Serum small molecules in fed diabetic versus fed healthy dogs, positive-mode LC-MS

Serum collected after a meal from pet dogs with naturally occurring diabetes was compared with serum from fed, breed-matched healthy dogs. Diabetic dogs lack adequate insulin and are usually hyperglycaemic, and some may be receiving insulin or other drugs.

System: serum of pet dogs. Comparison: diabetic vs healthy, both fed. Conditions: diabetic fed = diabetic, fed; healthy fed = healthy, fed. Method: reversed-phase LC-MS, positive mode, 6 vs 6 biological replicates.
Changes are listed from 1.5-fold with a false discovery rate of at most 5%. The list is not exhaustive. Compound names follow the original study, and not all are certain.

Of 147 compounds compared, 4 were higher and 1 lower in “diabetic fed” than in “healthy fed”.

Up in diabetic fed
5-Hydroxymethylfurfural: 2.8-fold; Lactic acid: 2.7-fold; Hexose: 2.3-fold; Glucosamine or Mannosamine: 2.2-fold.

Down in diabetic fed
6-Deoxyhexose: 12-fold.

Hexose, erythritol, lactic acid and 5-hydroxymethylfurfural are higher in diabetic serum. The feature annotated as 6-deoxyhexose drops about 12-fold; it has the same formula as 1,5-anhydroglucitol, a marker that falls when glucose is lost in urine.